# Olfm4 (Olfactomedin 4) in Rattus norvegicus

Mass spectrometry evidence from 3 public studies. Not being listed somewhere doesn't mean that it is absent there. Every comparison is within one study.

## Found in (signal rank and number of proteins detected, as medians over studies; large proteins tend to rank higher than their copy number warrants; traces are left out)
- intestinal fluid [#280 of 480 (1 study)]

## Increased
- 3 h after oleic acid vs before treatment — lung tissue of rats — 3.8x (n=3)
- 6 h after oleic acid vs before treatment — lung tissue of rats — 4.7x (n=3)

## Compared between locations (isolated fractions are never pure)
- defect callus with scaffold vs contralateral bone, diabetic rats, 21 days — femoral bone tissue of rats — 2.1x lower (n=4)